**Serum metabolites after a 4 h morning fast versus the fed state in wild-type male mice**

A short morning fast was compared with the fed state in serum from 15-month-old male wild-type mice. Because mice eat mostly at night, a 4 h fast after lights-on marks the start of the post-absorptive period.

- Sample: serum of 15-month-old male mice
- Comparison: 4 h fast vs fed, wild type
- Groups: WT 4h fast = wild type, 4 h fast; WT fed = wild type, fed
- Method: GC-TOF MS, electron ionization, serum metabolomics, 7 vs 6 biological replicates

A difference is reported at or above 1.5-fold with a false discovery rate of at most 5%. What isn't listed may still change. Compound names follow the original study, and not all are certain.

Of 129 compounds tested, 6 were higher and 7 lower in “WT 4h fast” than in “WT fed”.

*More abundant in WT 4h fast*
Palmitoleic acid: 4.5-fold; 3-Hydroxybutyric acid: 3.9-fold; N-Acetylglycine: 2.8-fold; Mannose: 2.1-fold; Arachidonic acid: 1.7-fold; Glycerol: 1.5-fold.

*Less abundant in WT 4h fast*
Glycerol 3-galactoside: 2.7-fold; Gluconic acid: 2.4-fold; Proline: 2.3-fold; Tyrosine: 2.2-fold; Sucrose: 2.1-fold; Ornithine: 2-fold; Threonine: 1.6-fold.

Free palmitoleic and arachidonic acid, glycerol and 3-hydroxybutyrate rise, pointing to early fat mobilization. Dietary sucrose and plant-derived glycerol 3-galactoside fall, as do several amino acids such as proline, tyrosine and threonine.